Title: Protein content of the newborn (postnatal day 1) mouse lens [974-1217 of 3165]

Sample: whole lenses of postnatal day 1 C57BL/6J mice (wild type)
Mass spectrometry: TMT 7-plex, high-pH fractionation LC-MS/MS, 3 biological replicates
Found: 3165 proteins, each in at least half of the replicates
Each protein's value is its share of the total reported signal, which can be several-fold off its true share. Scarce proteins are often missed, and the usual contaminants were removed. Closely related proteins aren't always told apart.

974. Tumor protein D54 (Tpd52l2)  32 ppm
975. Serine/arginine-rich splicing factor 7 (Srsf7/Srsf3)  32 ppm
976. GMP synthase [glutamine-hydrolyzing] (Gmps)  32 ppm
977. Sorting nexin-3 (Snx3)  32 ppm
978. Ubiquitin carboxyl-terminal hydrolase isozyme L3 (Uchl3)  32 ppm
979. Prelamin-A/C (Lmna/Lmnb1/Lmnb2)  32 ppm
980. Protein MEMO1 (Memo1)  32 ppm
981. Glycogen phosphorylase, brain form (Pygb)  32 ppm
982. COP9 signalosome complex subunit 8 (Cops8)  32 ppm
983. Nuclear ubiquitous casein and cyclin-dependent kinase substrate 1 (Nucks1)  32 ppm
984. Protein archease (Zbtb8os)  32 ppm
985. Medium-chain specific acyl-CoA dehydrogenase, mitochondrial (Acadm)  32 ppm
986. Enhancer of rudimentary homolog (Erh)  32 ppm
987. Lamina-associated polypeptide 2, isoforms beta/delta/epsilon/gamma (Tmpo)  32 ppm
988. Protein transport protein Sec61 subunit beta (Sec61b)  32 ppm
989. Dolichyl-diphosphooligosaccharide--protein glycosyltransferase subunit 2 (Rpn2)  32 ppm
990. Insulin-like growth factor 2 mRNA-binding protein 2 (Igf2bp2/Igf2bp3)  31 ppm
991. Haloacid dehalogenase-like hydrolase domain-containing protein 2 (Hdhd2)  31 ppm
992. Mitochondrial fission 1 protein (Fis1)  31 ppm
993. 2,4-dienoyl-CoA reductase [(3E)-enoyl-CoA-producing], mitochondrial (Decr1)  31 ppm
994. Huntingtin-interacting protein K (Hypk)  31 ppm
995. Ras-related protein Ral-A (Rala)  31 ppm
996. 3-mercaptopyruvate sulfurtransferase (Mpst)  31 ppm
997. Argininosuccinate lyase (Asl)  31 ppm
998. Signal transducer and activator of transcription 1 (Stat1)  31 ppm
999. Casein kinase II subunit alpha (Csnk2a1)  31 ppm
1000. Trafficking protein particle complex subunit 3 (Trappc3)  31 ppm
1001. Sorting nexin-18 (Snx18)  31 ppm
1002. Junctional adhesion molecule C (Jam3)  31 ppm
1003. WW domain-binding protein 2 (Wbp2)  31 ppm
1004. Interleukin enhancer-binding factor 3 (Ilf3)  31 ppm
1005. COP9 signalosome complex subunit 7a (Cops7a)  31 ppm
1006. Protein phosphatase 3 catalytic subunit alpha (Ppp3ca)  30 ppm
1007. Protein SEC13 homolog (Sec13)  30 ppm
1008. Nucleobindin-1 (Nucb1)  30 ppm
1009. Cytoplasmic aconitate hydratase (Aco1)  30 ppm
1010. Complement component 1 Q subcomponent-binding protein, mitochondrial (C1qbp)  30 ppm
1011. Mitochondrial amidoxime reducing component 2 (Mtarc2)  30 ppm
1012. Protein phosphatase 1F (Ppm1f)  30 ppm
1013. Inosine-5'-monophosphate dehydrogenase 1 (Impdh1/Impdh2)  30 ppm
1014. Guanine nucleotide-binding protein G(i) subunit alpha-2 (Gnai2)  30 ppm
1015. Basigin (Bsg)  30 ppm
1016. Serine/threonine-protein phosphatase 5 (Ppp5c)  30 ppm
1017. Hydroxyacylglutathione hydrolase, mitochondrial (Hagh)  30 ppm
1018. Glia maturation factor beta (Gmfb)  30 ppm
1019. 3-hydroxyacyl-CoA dehydrogenase type-2 (Hsd17b10)  30 ppm
1020. Vacuolar protein sorting-associated protein 4B (Vps4b/Vps4a)  30 ppm
1021. Serine/arginine-rich splicing factor 6 (Srsf6)  30 ppm
1022. Collagen alpha-1(XVIII) chain (Col18a1)  30 ppm
1023. Serine/threonine-protein phosphatase 2A 55 kDa regulatory subunit B alpha isoform (Ppp2r2a)  29 ppm
1024. Developmentally-regulated GTP-binding protein 2 (Drg2)  29 ppm
1025. Splicing factor U2AF 65 kDa subunit (U2af2)  29 ppm
1026. NPC intracellular cholesterol transporter 2 (Npc2)  29 ppm
1027. Low molecular weight phosphotyrosine protein phosphatase (Acp1)  29 ppm
1028. Large neutral amino acids transporter small subunit 1 (Slc7a5)  29 ppm
1029. Transmembrane emp24 domain-containing protein 2 (Tmed2)  29 ppm
1030. BOS complex subunit NOMO1 (Nomo1)  29 ppm
1031. Ras suppressor protein 1 (Rsu1)  29 ppm
1032. Glutathione S-transferase Mu 2 (Gstm2)  29 ppm
1033. Protein RUFY3 (Rufy3)  29 ppm
1034. Nucleolar and coiled-body phosphoprotein 1 (Nolc1)  29 ppm
1035. Dephospho-CoA kinase domain-containing protein (Dcakd)  29 ppm
1036. Mitochondrial-processing peptidase subunit alpha (Pmpca)  29 ppm
1037. Apolipoprotein A-I (Apoa1)  29 ppm
1038. U1 small nuclear ribonucleoprotein 70 kDa (Snrnp70)  29 ppm
1039. Serine/arginine-rich splicing factor 2 (Srsf2)  29 ppm
1040. Chromodomain-helicase-DNA-binding protein 4 (Chd4)  29 ppm
1041. Target of Myb1 membrane trafficking protein (Tom1)  29 ppm
1042. Adapter molecule crk (Crk)  29 ppm
1043. Ribosomal protein eL22-like 1 (Rpl22l1)  29 ppm
1044. Prolow-density lipoprotein receptor-related protein 1 (Lrp1)  29 ppm
1045. NADH dehydrogenase [ubiquinone] iron-sulfur protein 7, mitochondrial (Ndufs7)  29 ppm
1046. Zinc finger CCCH domain-containing protein 15 (Zc3h15)  28 ppm
1047. Ras-related protein Rab-1B (Rab1b)  28 ppm
1048. Ubiquitin-like modifier-activating enzyme 6 (Uba6)  28 ppm
1049. Elongator complex protein 2 (Elp2)  28 ppm
1050. Protein disulfide-isomerase TMX3 (Tmx3)  28 ppm
1051. Myc box-dependent-interacting protein 1 (Bin1)  28 ppm
1052. Exportin-7 (Xpo7)  28 ppm
1053. Small COPII coat GTPase SAR1B (Sar1b)  28 ppm
1054. Acidic leucine-rich nuclear phosphoprotein 32 family member E (Anp32e)  28 ppm
1055. Methylmalonate-semialdehyde/malonate-semialdehyde dehydrogenase [acylating], mitochondrial (Aldh6a1)  28 ppm
1056. Myb-binding protein 1A (Mybbp1a)  28 ppm
1057. Immunoglobulin-binding protein 1 (Igbp1)  28 ppm
1058. Cytochrome b-c1 complex subunit 8 (Uqcrq)  28 ppm
1059. Carbonic anhydrase 2 (Ca2)  28 ppm
1060. Very-long-chain 3-oxoacyl-CoA reductase (Hsd17b12)  28 ppm
1061. Leucine zipper transcription factor-like protein 1 (Lztfl1)  28 ppm
1062. Apoptosis inhibitor 5 (Api5)  28 ppm
1063. Kinesin heavy chain isoform 5C (Kif5c)  27 ppm
1064. Serine/arginine repetitive matrix protein 2 (Srrm2)  27 ppm
1065. Transcriptional regulator protein Pur-beta (Purb)  27 ppm
1066. Proteasome activator complex subunit 2 (Psme2)  27 ppm
1067. Ribose-phosphate pyrophosphokinase 1 (Prps1)  27 ppm
1068. Putative RNA-binding protein Luc7-like 2 (Luc7l2)  27 ppm
1069. RNA-binding protein Ro60 (RO60)  27 ppm
1070. Serine/threonine-protein phosphatase PP1-alpha catalytic subunit (Ppp1ca)  27 ppm
1071. Polypyrimidine tract-binding protein 2 (Ptbp2/Ptbp1/Ptbp3)  27 ppm
1072. DnaJ homolog subfamily A member 2 (Dnaja2)  27 ppm
1073. Saccharopine dehydrogenase-like oxidoreductase (Sccpdh)  27 ppm
1074. Nuclear mitotic apparatus protein 1 (Numa1)  27 ppm
1075. Thioredoxin domain-containing protein 12 (Txndc12)  27 ppm
1076. E3 ubiquitin-protein ligase RNF123 (Rnf123/Eif5)  27 ppm
1077. Calpain small subunit 1 (Capns1)  27 ppm
1078. Catenin delta-1 (Ctnnd1)  27 ppm
1079. Ubiquitin-associated protein 2-like (Ubap2l)  27 ppm
1080. Mitochondrial peptide methionine sulfoxide reductase (Msra)  27 ppm
1081. Cytosolic purine 5'-nucleotidase (Nt5c2)  27 ppm
1082. Serine/arginine-rich splicing factor 4 (Srsf4/Srsf6/Srsf5)  27 ppm
1083. Clathrin light chain B (Cltb)  27 ppm
1084. Importin subunit alpha-5 (Kpna1/Kpna6)  27 ppm
1085. Coatomer subunit gamma-2 (Copg2)  27 ppm
1086. Non-histone chromosomal protein HMG-14 (Hmgn1)  27 ppm
1087. 26S proteasome non-ATPase regulatory subunit 5 (Psmd5)  26 ppm
1088. Nischarin (Nisch)  26 ppm
1089. Interleukin enhancer-binding factor 2 (Ilf2)  26 ppm
1090. Phosphatidylinositol-binding clathrin assembly protein (Picalm)  26 ppm
1091. Methyltransferase-like 26 (Mettl26)  26 ppm
1092. F-actin-capping protein subunit alpha-2 (Capza2)  26 ppm
1093. Spermine synthase (Sms)  26 ppm
1094. Glutamine amidotransferase-like class 1 domain-containing protein 3, mitochondrial (Gatd3)  26 ppm
1095. Alpha-endosulfine (Ensa)  26 ppm
1096. Mitochondrial import receptor subunit TOM34 (Tomm34)  26 ppm
1097. Porphobilinogen deaminase (Hmbs)  26 ppm
1098. NmrA-like family domain-containing protein 1 (Nmral1)  26 ppm
1099. WD repeat domain phosphoinositide-interacting protein 1 (Wipi1)  26 ppm
1100. Heme-binding protein 2 (Hebp2)  26 ppm
1101. S-adenosylmethionine synthase isoform type-2 (Mat2a)  26 ppm
1102. UBX domain-containing protein 1 (Ubxn1)  25 ppm
1103. Twinfilin-1 (Twf1)  25 ppm
1104. Pyruvate dehydrogenase E1 component subunit alpha, somatic form, mitochondrial (Pdha1)  25 ppm
1105. Phosphatidylinositol transfer protein beta isoform (Pitpnb)  25 ppm
1106. Tudor-interacting repair regulator protein (Nudt16l1)  25 ppm
1107. Acetyl-CoA acetyltransferase, cytosolic (Acat2)  25 ppm
1108. Cytochrome c oxidase subunit 5B, mitochondrial (Cox5b)  25 ppm
1109. Cytochrome c oxidase subunit 7C, mitochondrial (Cox7c)  25 ppm
1110. Ubiquitin carboxyl-terminal hydrolase 47 (Usp47)  25 ppm
1111. Receptor-type tyrosine-protein phosphatase U (Ptpru)  25 ppm
1112. Protein phosphatase 1 regulatory subunit 12A (Ppp1r12a)  25 ppm
1113. Tumor necrosis factor alpha-induced protein 8 (Tnfaip8)  25 ppm
1114. Protein FAM136A (Fam136a)  25 ppm
1115. Biliverdin reductase A (Blvra)  25 ppm
1116. Ran-binding protein 6 (Ranbp6/Ipo5)  25 ppm, detected in 2 of 3
1117. Prenylcysteine oxidase 1 (Pcyox1)  25 ppm
1118. PDZ domain-containing protein GIPC1 (Gipc1)  25 ppm
1119. Alpha-1,3/1,6-mannosyltransferase ALG2 (Alg2)  25 ppm
1120. NADH dehydrogenase [ubiquinone] 1 alpha subcomplex subunit 9, mitochondrial (Ndufa9)  24 ppm
1121. Insulin-like growth factor-binding protein 7 (Igfbp7)  24 ppm
1122. NHL repeat-containing protein 2 (Nhlrc2)  24 ppm
1123. UMP-CMP kinase (Cmpk1)  24 ppm
1124. Secreted frizzled-related protein 1 (Sfrp1)  24 ppm
1125. Cytoplasmic dynein 1 light intermediate chain 2 (Dync1li2)  24 ppm
1126. Thioredoxin-dependent peroxide reductase, mitochondrial (Prdx3)  24 ppm
1127. Signal recognition particle 14 kDa protein (Srp14)  24 ppm
1128. Cytochrome b-c1 complex subunit Rieske, mitochondrial (Uqcrfs1)  24 ppm
1129. Platelet-activating factor acetylhydrolase IB subunit alpha2 (Pafah1b2)  24 ppm
1130. Endophilin-B1 (Sh3glb1/Sh3glb2)  24 ppm
1131. Elongator complex protein 3 (Elp3)  24 ppm
1132. Splicing factor 3A subunit 1 (Sf3a1)  24 ppm
1133. RNA-binding protein EWS (Ewsr1)  24 ppm
1134. Acetyl-CoA carboxylase 1 (Acaca)  24 ppm
1135. 26S proteasome non-ATPase regulatory subunit 9 (Psmd9)  24 ppm
1136. Importin-9 (Ipo9)  24 ppm
1137. Beta-hexosaminidase subunit beta (Hexb)  24 ppm
1138. Protein farnesyltransferase/geranylgeranyltransferase type-1 subunit alpha (Fnta)  24 ppm
1139. Twinfilin-2 (Twf2/Twf1)  24 ppm
1140. Endoplasmic reticulum junction formation protein lunapark (Lnpk)  24 ppm
1141. Ubiquitin-like protein 5 (Ubl5)  24 ppm
1142. Sec1 family domain-containing protein 1 (Scfd1)  24 ppm
1143. Trinucleotide repeat-containing gene 6B protein (Tnrc6b)  24 ppm
1144. Asparagine synthetase [glutamine-hydrolyzing] (Asns)  24 ppm
1145. Treacle protein (Tcof1)  23 ppm
1146. Omega-amidase NIT2 (Nit2)  23 ppm
1147. Small nuclear ribonucleoprotein-associated protein N (Snrpn)  23 ppm
1148. NAD(P)H-hydrate epimerase (Naxe)  23 ppm
1149. Protein lin-7 homolog C (Lin7c/Lin7a)  23 ppm
1150. Dolichyl-diphosphooligosaccharide--protein glycosyltransferase subunit STT3A (Stt3a)  23 ppm
1151. Cytochrome c oxidase subunit 5A, mitochondrial (Cox5a)  23 ppm
1152. Thioredoxin-related transmembrane protein 2 (Tmx2)  23 ppm
1153. DnaJ homolog subfamily C member 8 (Dnajc8)  23 ppm
1154. Histone deacetylase 1 (Hdac1/Hdac2)  23 ppm
1155. LIM domain and actin-binding protein 1 (Lima1)  23 ppm
1156. Adenylate kinase isoenzyme 1 (Ak1)  23 ppm
1157. UBX domain-containing protein 4 (Ubxn4)  23 ppm
1158. Splicing factor 3B subunit 1 (Sf3b1)  23 ppm
1159. Heterogeneous nuclear ribonucleoprotein D-like (Hnrnpdl)  23 ppm
1160. Transferrin receptor protein 1 (Tfrc)  23 ppm
1161. Probable ATP-dependent RNA helicase DDX6 (Ddx6)  23 ppm
1162. GrpE protein homolog 1, mitochondrial (Grpel1)  23 ppm
1163. Inositol monophosphatase 1 (Impa1)  23 ppm
1164. Endoplasmic reticulum resident protein 44 (Erp44)  23 ppm
1165. Protein phosphatase 1 regulatory subunit 1A (Ppp1r1a)  22 ppm
1166. Signal peptide peptidase (Hm13)  22 ppm
1167. Vesicular integral-membrane protein VIP36 (Lman2)  22 ppm
1168. Programmed cell death protein 4 (Pdcd4)  22 ppm
1169. Eukaryotic initiation factor 4A-III (Eif4a3)  22 ppm
1170. Cullin-2 (Cul2)  22 ppm
1171. Translin-associated protein X (Tsnax)  22 ppm
1172. Actin-related protein 10 (Actr10)  22 ppm
1173. UV excision repair protein RAD23 homolog A (Rad23a)  22 ppm
1174. Signal transducing adapter molecule 1 (Stam)  22 ppm
1175. NEDD8 ultimate buster 1 (Nub1)  22 ppm
1176. Ubiquitin-fold modifier 1 (Ufm1)  22 ppm
1177. Serine/threonine-protein kinase 26 (Stk26/Stk24)  22 ppm
1178. ADP-ribosylation factor-like protein 2 (Arl2)  22 ppm
1179. Optineurin (Optn)  22 ppm
1180. Ubiquitin carboxyl-terminal hydrolase 4 (Usp4)  22 ppm
1181. SUMO-conjugating enzyme UBC9 (Ube2i)  22 ppm
1182. U6 snRNA-associated Sm-like protein LSm7 (Lsm7)  22 ppm
1183. Soluble lamin-associated protein of 75 kDa (Fam169a)  22 ppm
1184. Dihydropteridine reductase (Qdpr)  22 ppm
1185. NADH dehydrogenase [ubiquinone] 1 subunit C2 (Ndufc2)  22 ppm
1186. Pyruvate dehydrogenase E1 component subunit beta, mitochondrial (Pdhb)  22 ppm
1187. Aspartate aminotransferase, cytoplasmic (Got1)  21 ppm
1188. Nucleolar protein 3 (Nol3)  21 ppm
1189. Proteasome activator complex subunit 3 (Psme3)  21 ppm
1190. Antithrombin-III (Serpinc1)  21 ppm
1191. Pyrroline-5-carboxylate reductase 2 (Pycr2)  21 ppm
1192. Parathymosin (Ptms)  21 ppm
1193. Transgelin-2 (Tagln2)  21 ppm
1194. Clusterin (Clu)  21 ppm
1195. E3 SUMO-protein ligase RanBP2 (Ranbp2)  21 ppm
1196. Actin-related protein 2/3 complex subunit 5-like protein (Arpc5l)  21 ppm
1197. Phosphatidylinositol-3-phosphatase SAC1 (Sacm1l)  21 ppm
1198. NEDD8-activating enzyme E1 catalytic subunit (Uba3)  21 ppm
1199. Protein NipSnap homolog 2 (Nipsnap2)  21 ppm
1200. Long-chain specific acyl-CoA dehydrogenase, mitochondrial (Acadl)  21 ppm
1201. Septin-11 (Septin11)  21 ppm
1202. Opioid growth factor receptor (Ogfr)  21 ppm
1203. Neurobeachin (Nbea)  21 ppm
1204. Transport and Golgi organization protein 1 homolog (Mia3)  21 ppm
1205. Transcriptional activator protein Pur-alpha (Pura)  21 ppm
1206. Zinc finger protein 185 (Znf185)  21 ppm
1207. THUMP domain-containing protein 1 (Thumpd1)  21 ppm
1208. Succinate--CoA ligase [GDP-forming] subunit beta, mitochondrial (Suclg2)  21 ppm
1209. AP-2 complex subunit sigma (Ap2s1)  21 ppm
1210. Acireductone dioxygenase (Adi1)  21 ppm
1211. Serrate RNA effector molecule homolog (Srrt)  20 ppm
1212. Protein-lysine N-trimethyltransferase SMYD5 (Smyd5)  20 ppm
1213. Heme oxygenase 2 (Hmox2)  20 ppm
1214. Calcium/calmodulin-dependent protein kinase type II subunit gamma (Camk2g/Camk2d)  20 ppm
1215. Vesicle-fusing ATPase (Nsf)  20 ppm
1216. Peroxiredoxin-4 (Prdx4)  20 ppm
1217. Bis(5'-nucleosyl)-tetraphosphatase [asymmetrical] (Nudt2)  20 ppm